Chlamydomonas reinhardtii RPS7 (Cytosolic 80S ribosomal protein S7___(1 of 1) K02993 - small subunit ribosomal protein S7e (RP-S7e, RPS7))

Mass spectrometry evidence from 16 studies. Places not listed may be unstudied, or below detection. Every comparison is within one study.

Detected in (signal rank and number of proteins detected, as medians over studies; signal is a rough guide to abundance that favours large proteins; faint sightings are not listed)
- cultured cells | #170 of 1900 (13 studies, middle half 140 to 520)

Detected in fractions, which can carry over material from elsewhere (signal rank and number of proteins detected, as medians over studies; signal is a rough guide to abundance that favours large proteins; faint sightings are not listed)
- chloroplasts, low-density membrane | #60 of 210 (1 study)
- cultured cells, thylakoids | #320 of 2200 (1 study)
- cultured cells, extracellular vesicles | #310 of 1400 (1 study)

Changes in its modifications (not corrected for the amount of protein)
- S164 phosphorylation (CHLRE_12g498900v5): high light for 24 h vs normal light — Chlamydomonas reinhardtii cells grown photoautotrophically in TP medium (strains CC-124, CC-125 and CC-4375 IFT46::YFP) — 3.7× higher (n=12)
- S174 phosphorylation (CHLRE_12g498900v5): high light for 24 h vs normal light — Chlamydomonas reinhardtii cells grown photoautotrophically in TP medium (strains CC-124, CC-125 and CC-4375 IFT46::YFP) — 2.9× lower (n=12)